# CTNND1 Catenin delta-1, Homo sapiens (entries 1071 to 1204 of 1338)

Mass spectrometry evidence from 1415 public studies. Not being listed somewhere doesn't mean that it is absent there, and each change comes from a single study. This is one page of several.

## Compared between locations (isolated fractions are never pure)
• CD44-negative GLAST-negative oligodendrocyte-like cells vs CD44-positive GLAST-positive astrocyte-like cells — sorted cells of the IDH1-mutant astrocytoma-derived line LGG275 after growth factor withdrawal — 1.6× lower (n=3)
• liver sinusoidal endothelial cells vs hepatocytes — Homo sapiens — 2.3× lower (n=3)
• blood vessels vs alveoli — laser-microdissected formalin-fixed paraffin-embedded lung sections from people with idiopathic pulmonary fibrosis — 2.9× lower (n=3)
• MCF-7 vs HEK293 cells — Homo sapiens — 1.8× higher (n=3)
• MDA-MB-231 exosomes vs MCF7 exosomes — Homo sapiens extracellular vesicles — 8.2× lower (n=4)
• MDA-MB-453 exosomes vs MCF7 exosomes — Homo sapiens extracellular vesicles — 2.4× lower (n=4)
• nucleus vs whole cell input — human neural stem cells — 2.2× higher (n=4)
• nucleus vs cytosol — human neural stem cells — 2.9× higher (n=4)
• hSYN1::dTomato+ neurons vs SOX2::EGFP+ progenitors at day 40 — Homo sapiens — 1.6× lower (n=3)
• hSYN1::dTomato+ neurons vs SOX2::EGFP+ progenitors at day 60 — Homo sapiens — 1.4× lower (n=3)
• islets vs exocrine tissue, non-pregnant — Homo sapiens — 1.9× lower (n=6)
• stroma vs tumor epithelium — Homo sapiens — 4.2× lower (n=15)
• RKO cells vs iPSCs — Homo sapiens — 2.3× lower (n=3)
• small extracellular vesicles vs cell lysate — human SW480 colorectal cancer cells — 15× higher (n=3)
• large extracellular vesicles vs cell lysate — human SW480 colorectal cancer cells — 13× higher (n=3)
• small membrane-bound remnants vs cell lysate — human SW480 colorectal cancer cells — 4.6× higher (n=3)
• small extracellular vesicles vs cell lysate — human SW620 colorectal cancer cells — 25× higher (n=3)
• large extracellular vesicles vs cell lysate — human SW620 colorectal cancer cells — 20× higher (n=3)
• small membrane-bound remnants vs cell lysate — human SW620 colorectal cancer cells — 5.2× higher (n=3)
• extracellular vesicles vs whole cell lysate — Homo sapiens trophectoderm stem cells — 17× higher (n=6)
• visceral vs subcutaneous adipose tissue — Homo sapiens — 1.5× higher (n=32)

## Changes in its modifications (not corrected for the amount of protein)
• K142 acetylation (O60716): MS-275 (3 µM, 24 h) vs untreated — human HAP1 cells — 1.5× lower (n=3)
• K517 ubiquitination (GlyGly-Lys) (O60716): SARS-CoV-2 infection (24 h) vs mock — human A549-ACE2 cells — 2× lower (n=4)
• K710 ubiquitylation (GlyGly on lysine) (O60716): atrial fibrillation vs sinus rhythm — left atrial appendage tissue of patients undergoing cardiac valve surgery — 1.6× higher (n=3)
• S11 phosphorylation (O60716): okadaic acid vs untreated — human retinal pigment epithelial cells — 8.1× higher (n=3)
• S171 phosphorylation (O60716): 10% serum (10 min) vs untreated — human cardiac myocytes (HCM) in culture — 3.4× lower (n=4)
• S171 phosphorylation (O60716): 10% serum (10 min) vs untreated — human DLD-1 cells — 1.6× lower (n=4)
• S171 phosphorylation (O60716): 10% serum (10 min) vs untreated — human HaCaT cells — 1.6× lower (n=4)
• S171 phosphorylation (O60716): 10% serum (10 min) vs untreated — human ML-1 cells — 2.4× lower (n=4)
• S230 phosphorylation (O60716): RICTOR shRNA vs scrambled shRNA, both not irradiated — human ACHN kidney cancer cells with RICTOR shRNA vs human ACHN kidney cancer cells with scrambled shRNA — 2.2× lower (n=4)
• S230 phosphorylation (O60716): CRP-XL (10 µg/ml, 5 min) vs resting — washed blood platelets from healthy adult volunteers — 1.7× lower (n=5)
• S230 phosphorylation (O60716): Prostetin (250 nM, 1 h) vs DMSO, both stimulated with bFGF — human D425 medulloblastoma cells — 1.7× lower (n=3)
• S230 phosphorylation (O60716): osimertinib-resistant AZR3 vs sensitive parental, both treated with 50 nM osimertinib for 1 h — human H1975 lung adenocarcinoma cells — 1.8× lower (n=3)
• S230 phosphorylation (O60716): osimertinib-resistant AZR4 vs sensitive parental, both treated with 50 nM osimertinib for 1 h — human H1975 lung adenocarcinoma cells — 1.6× higher (n=3)
• S230 phosphorylation (O60716): Salmonella infection (30 min) vs uninfected — human HCT116 cells — 2.1× lower (n=3)
• S230 phosphorylation (O60716): Salmonella infection for 2 h vs 30 min — human HCT116 cells — 1.6× higher (n=3)
• S230 phosphorylation (O60716): doxycycline-induced KRAS G12D vs vehicle — human iPSC-derived alveolar epithelial type 2 cells carrying doxycycline-inducible KRAS G12D — 1.5× lower (n=4)
• S230 phosphorylation (O60716): okadaic acid vs untreated — human retinal pigment epithelial cells — 1.7× higher (n=3)
• S230 phosphorylation (O60716): DYRK1A(WT)-SFB overexpression vs parental — human RPE-1 retinal pigment epithelial cells — 1.3× higher (n=4)
• S230 phosphorylation (O60716): kinase-dead DYRK1A(K188R)-SFB vs wild-type DYRK1A-SFB overexpression — human RPE-1 retinal pigment epithelial cells — 1.5× lower (n=4)
• S230 phosphorylation (O60716): 2 µM rosiglitazone vs solvent control — differentiated human SGBS adipocytes at day 12 — 2.5× lower (n=4)
• S230 phosphorylation (O60716): differentiated adipocytes (solvent) vs preadipocytes — differentiated human SGBS adipocytes at day 12 vs human SGBS preadipocytes — 2.1× higher (n=4)
• S230 phosphorylation (O60716): regorafenib, selumetinib, vemurafenib and GDC-0994 combination vs vehicle — human SW620 colorectal carcinoma cells — 1.9× lower (n=2)
• S244 phosphorylation (O60716): vvDD-IL2 vaccinia virus infection vs mock — human PANC-1 pancreatic carcinoma cells — 1.4× lower (n=4)
• S244 phosphorylation (O60716): okadaic acid vs untreated — human retinal pigment epithelial cells — 4× higher (n=3)
• S252 phosphorylation (O60716): hypoxia and glucose deprivation vs normoxia and glucose-replete — human 5637 bladder cancer cells — 1.8× higher (n=3)
• S252 phosphorylation (O60716): CRP-XL (10 µg/ml, 5 min) vs resting — washed blood platelets from healthy adult volunteers — 2.4× lower (n=5)
• S252 phosphorylation (O60716): Salmonella infection (30 min) vs uninfected — human HCT116 cells — 2.8× lower (n=3)
• S252 phosphorylation (O60716): Salmonella infection for 2 h vs 30 min — human HCT116 cells — 1.8× higher (n=3)
• S252 phosphorylation (O60716): monkeypox virus infection (24 h) vs mock — human foreskin fibroblast HFF-1 cells — 2.6× lower (n=5)
• S252 phosphorylation (O60716): 10% serum (10 min) vs untreated — human ML-1 cells — 1.6× lower (n=4)
• S252 phosphorylation (O60716): cisplatin for 24 h vs untreated, V5 control cells — human OVCAR5 ovarian cancer cells — 2× higher (n=4)
• S252 phosphorylation (O60716): vvDD-IL2 vaccinia virus infection vs mock — human PANC-1 pancreatic carcinoma cells — 1.8× lower (n=4)
• S252 phosphorylation (O60716): USP7 inhibitor (2 h) vs untreated — human retinal pigment epithelial cells — 1.5× higher (n=3)
• S252 phosphorylation (O60716): USP7 inhibitor (4 h) vs untreated — human retinal pigment epithelial cells — 2.2× higher (n=2)
• S252 phosphorylation (O60716): okadaic acid vs untreated — human retinal pigment epithelial cells — 1.8× higher (n=3)
• S252 phosphorylation (O60716): DYRK1A(WT)-SFB overexpression vs parental — human RPE-1 retinal pigment epithelial cells — 1.6× higher (n=4)
• S252 phosphorylation (O60716): kinase-dead DYRK1A(K188R)-SFB vs wild-type DYRK1A-SFB overexpression — human RPE-1 retinal pigment epithelial cells — 2× lower (n=4)
• S252 phosphorylation (O60716): differentiated adipocytes (solvent) vs preadipocytes — differentiated human SGBS adipocytes at day 12 vs human SGBS preadipocytes — 1.8× lower (n=4)
• S252 phosphorylation (O60716): 10 µM ALGERNON (72 h) vs untreated — human U251 glioblastoma cells — 1.9× lower (n=4)
• S268 phosphorylation (O60716): RICTOR shRNA vs scrambled shRNA, both not irradiated — human ACHN kidney cancer cells with RICTOR shRNA vs human ACHN kidney cancer cells with scrambled shRNA — 2.7× lower (n=4)
• S268 phosphorylation (O60716): RICTOR shRNA vs scrambled shRNA, both after ionizing irradiation — human ACHN kidney cancer cells with RICTOR shRNA vs human ACHN kidney cancer cells with scrambled shRNA — 2.3× lower (n=4)
• S268 phosphorylation (O60716): Salmonella infection for 2 h vs 30 min — human HCT116 cells — 1.5× higher (n=3)
• S268 phosphorylation (O60716): glucagon vs vehicle — human hepatocellular carcinoma cells, phosphopeptide-enriched — 1.5× lower (n=4)
• S268 phosphorylation (O60716): monkeypox virus infection (24 h) vs mock — human foreskin fibroblast HFF-1 cells — 2.1× lower (n=5)
• S268 phosphorylation (O60716): lapatinib (24 h) vs DMSO — human OE19 oesophageal adenocarcinoma cells — 1.6× higher (n=3)
• S268 phosphorylation (O60716): cisplatin for 24 h vs untreated, V5-CT45 cells — human OVCAR5 ovarian cancer cells — 1.8× higher (n=4)
• S268 phosphorylation (O60716): USP7 inhibitor (4 h) vs untreated — human retinal pigment epithelial cells — 2× higher (n=2)
• S268 phosphorylation (O60716): okadaic acid vs untreated — human retinal pigment epithelial cells — 3× higher (n=3)
• S268 phosphorylation (O60716): DYRK1B-SFB overexpression (doxycycline, 36 h) vs DYRK1B control line — human RPE1 epithelial cells — 1.6× higher (n=2)
• S268 phosphorylation (O60716): DYRK1A(WT)-SFB overexpression vs parental — human RPE-1 retinal pigment epithelial cells — 1.6× higher (n=4)
• S268 phosphorylation (O60716): kinase-dead DYRK1A(K188R)-SFB vs wild-type DYRK1A-SFB overexpression — human RPE-1 retinal pigment epithelial cells — 1.6× lower (n=4)
• S268 phosphorylation (O60716): 2 µM rosiglitazone vs solvent control — differentiated human SGBS adipocytes at day 12 — 2.6× lower (n=4)
• S268 phosphorylation (O60716): differentiated adipocytes (solvent) vs preadipocytes — differentiated human SGBS adipocytes at day 12 vs human SGBS preadipocytes — 2.5× higher (n=4)
• S268 phosphorylation (O60716): hypertonic shock for 5 min vs untreated control — human WTC11 induced pluripotent stem cells in pluripotency medium — 3.6× lower (n=4)
• S269 phosphorylation (O60716): 10% serum (10 min) vs untreated — human cardiac myocytes (HCM) in culture — 3× lower (n=4)
• S269 phosphorylation (O60716): 10% serum (10 min) vs untreated — human DLD-1 cells — 1.7× lower (n=4)
• S269 phosphorylation (O60716): monkeypox virus infection (24 h) vs mock — human foreskin fibroblast HFF-1 cells — 2.2× lower (n=5)
• S269 phosphorylation (O60716): 10% serum (10 min) vs untreated — human ML-1 cells — 2.1× lower (n=4)
• S269 phosphorylation (O60716): cisplatin for 24 h vs untreated, V5-CT45 cells — human OVCAR5 ovarian cancer cells — 6.7× higher (n=4)
• S269 phosphorylation (O60716): USP7 inhibitor (4 h) vs untreated — human retinal pigment epithelial cells — 1.6× higher (n=2)
• S269 phosphorylation (O60716): okadaic acid vs untreated — human retinal pigment epithelial cells — 2.1× higher (n=3)
• S269 phosphorylation (O60716): DYRK1B-SFB overexpression (doxycycline, 36 h) vs DYRK1B control line — human RPE1 epithelial cells — 1.7× higher (n=2)
• S269 phosphorylation (O60716): DYRK1A(WT)-SFB overexpression vs parental — human RPE-1 retinal pigment epithelial cells — 1.4× higher (n=4)
• S269 phosphorylation (O60716): kinase-dead DYRK1A(K188R)-SFB vs wild-type DYRK1A-SFB overexpression — human RPE-1 retinal pigment epithelial cells — 1.6× lower (n=4)
• S269 phosphorylation (O60716): insulin (10 nM, 15 min) vs unstimulated — human SH-SY5Y neuroblastoma cells, serum-starved for 4 h — 1.8× lower (n=5)
• S269 phosphorylation (O60716): IGF-1 (10 nM, 15 min) vs unstimulated — human SH-SY5Y neuroblastoma cells, serum-starved for 4 h — 1.8× lower (n=6)
• S269 phosphorylation (O60716): 1Ins analog (10 nM, 15 min) vs unstimulated — human SH-SY5Y neuroblastoma cells, serum-starved for 4 h — 1.7× lower (n=6)
• S269 phosphorylation (O60716): 10 µM ALGERNON (72 h) vs untreated — human U251 glioblastoma cells — 1.9× lower (n=4)
• S288 phosphorylation (O60716): monkeypox virus infection (12 h) vs mock — human foreskin fibroblast HFF-1 cells — 3.7× lower (n=5)
• S320 phosphorylation (O60716): CRP-XL (10 µg/ml, 5 min) vs resting — washed blood platelets from healthy adult volunteers — 3.2× higher (n=5)
• S320 phosphorylation (O60716): tamoxifen-resistant (TAMR) vs parental, both serum-starved and unstimulated — human MCF7 breast cancer cells — 6.5× lower (n=3)
• S320 phosphorylation (O60716): brigatinib (2.5 µM, 1 h) vs untreated — human OVCAR-8 ovarian cancer cells — 2.2× lower (n=3)
• S320 phosphorylation (O60716): brigatinib (2.5 µM, 24 h) vs untreated — human OVCAR-8 ovarian cancer cells — 2× lower (n=3)
• S320 phosphorylation (O60716): 2 µM rosiglitazone vs solvent control — differentiated human SGBS adipocytes at day 12 — 3.3× lower (n=4)
• S320 phosphorylation (O60716): trametinib (1 µM, 2 h) vs DMSO — human WM239a melanoma cells stably expressing BRAF V600E — 3.6× lower (n=4)
• S346 phosphorylation (O60716): CT45 siRNA vs control siRNA, carboplatin — human 59M ovarian cancer cells — 1.9× higher (n=4)
• S346 phosphorylation (O60716): 10% serum (10 min) vs untreated — human cardiac myocytes (HCM) in culture — 1.7× higher (n=4)
• S346 phosphorylation (O60716): 10% serum (10 min) vs untreated — human DLD-1 cells — 1.7× higher (n=4)
• S346 phosphorylation (O60716): Salmonella infection (30 min) vs uninfected — human HCT116 cells — 2.1× higher (n=3)
• S346 phosphorylation (O60716): monkeypox virus infection (24 h) vs mock — human foreskin fibroblast HFF-1 cells — 2.8× lower (n=5)
• S346 phosphorylation (O60716): 10% serum (10 min) vs untreated — human ML-1 cells — 2.2× higher (n=4)
• S346 phosphorylation (O60716): cisplatin for 24 h vs untreated, V5 control cells — human OVCAR5 ovarian cancer cells — 1.7× higher (n=4)
• S346 phosphorylation (O60716): cisplatin for 24 h vs untreated, V5-CT45 cells — human OVCAR5 ovarian cancer cells — 1.8× higher (n=4)
• S346 phosphorylation (O60716): vvDD-IL2 vaccinia virus infection vs mock — human PANC-1 pancreatic carcinoma cells — 2.2× lower (n=4)
• S346 phosphorylation (O60716): GLP-1 (100 nM) vs buffer with 10 mM glucose — human pancreatic islets from an organ donor — 2.1× higher (n=4)
• S346 phosphorylation (O60716): USP7 inhibitor (4 h) vs untreated — human retinal pigment epithelial cells — 1.5× higher (n=2)
• S346 phosphorylation (O60716): 2 µM rosiglitazone vs solvent control — differentiated human SGBS adipocytes at day 12 — 2× lower (n=4)
• S346 phosphorylation (O60716): differentiated adipocytes (solvent) vs preadipocytes — differentiated human SGBS adipocytes at day 12 vs human SGBS preadipocytes — 2.8× lower (n=4)
• S346 phosphorylation (O60716): MRTX1257 (24 h) vs DMSO — human SW837 colorectal cancer cells — 1.4× higher (n=4)
• S346 phosphorylation (O60716): MRTX1257 (72 h) vs DMSO — human SW837 colorectal cancer cells — 2.6× higher (n=4)
• S349 phosphorylation (O60716): RICTOR shRNA vs scrambled shRNA, both not irradiated — human ACHN kidney cancer cells with RICTOR shRNA vs human ACHN kidney cancer cells with scrambled shRNA — 3.6× lower (n=4)
• S349 phosphorylation (O60716): monkeypox virus infection (24 h) vs mock — human foreskin fibroblast HFF-1 cells — 5.7× lower (n=5)
• S349 phosphorylation (O60716): calcium ionophore-derived EVs (30 min) vs PBS — human HMEC-1 microvascular endothelial cells — 2.7× lower (n=3)
• S349 phosphorylation (O60716): FGF4 (1 h) vs untreated — human MCF-7 breast cancer cells — 2× higher (n=3)
• S349 phosphorylation (O60716): cisplatin for 24 h vs untreated, V5 control cells — human OVCAR5 ovarian cancer cells — 1.5× higher (n=4)
• S349 phosphorylation (O60716): USP7 inhibitor (2 h) vs untreated — human retinal pigment epithelial cells — 1.4× higher (n=3)
• S349 phosphorylation (O60716): okadaic acid vs untreated — human retinal pigment epithelial cells — 2.2× higher (n=3)
• S349 phosphorylation (O60716): DYRK1A(WT)-SFB overexpression vs parental — human RPE-1 retinal pigment epithelial cells — 1.9× higher (n=4)
• S349 phosphorylation (O60716): kinase-dead DYRK1A(K188R)-SFB vs wild-type DYRK1A-SFB overexpression — human RPE-1 retinal pigment epithelial cells — 2.3× lower (n=4)
• S349 phosphorylation (O60716): 2 µM rosiglitazone vs solvent control — differentiated human SGBS adipocytes at day 12 — 1.7× lower (n=4)
• S349 phosphorylation (O60716): differentiated adipocytes (solvent) vs preadipocytes — differentiated human SGBS adipocytes at day 12 vs human SGBS preadipocytes — 4.2× lower (n=4)
• S349 phosphorylation (O60716): 4 days vs 0 min of differentiation — human pluripotent stem cells differentiating into cerebral organoids — 1.6× higher (n=4)
• S349 phosphorylation (O60716): LB-100 (4 µM, 12 h) vs untreated — human SW-480 colorectal adenocarcinoma cells — 1.8× lower (n=4)
• S349 phosphorylation (O60716): MRTX1257 (24 h) vs DMSO — human SW837 colorectal cancer cells — 1.4× higher (n=4)
• S349 phosphorylation (O60716): MRTX1257 (72 h) vs DMSO — human SW837 colorectal cancer cells — 1.7× higher (n=4)
• S349 phosphorylation (O60716): FGF7 for 72 h vs untreated, wild type — human T47D breast cancer cells — 5× lower (n=3)
• S352 phosphorylation (O60716): Salmonella infection (30 min) vs uninfected — human HCT116 cells — 1.7× higher (n=3)
• S352 phosphorylation (O60716): Salmonella infection for 2 h vs 30 min — human HCT116 cells — 2.3× lower (n=3)
• S352 phosphorylation (O60716): monkeypox virus infection (24 h) vs mock — human foreskin fibroblast HFF-1 cells — 5.8× lower (n=5)
• S352 phosphorylation (O60716): FGF4 (1 h) vs untreated — human MCF-7 breast cancer cells — 2.3× higher (n=3)
• S352 phosphorylation (O60716): 10% serum (10 min) vs untreated — human ML-1 cells — 1.5× lower (n=4)
• S352 phosphorylation (O60716): okadaic acid vs untreated — human retinal pigment epithelial cells — 2.2× higher (n=3)
• S352 phosphorylation (O60716): DYRK1B-SFB overexpression (doxycycline, 36 h) vs DYRK1B control line — human RPE1 epithelial cells — 1.5× higher (n=2)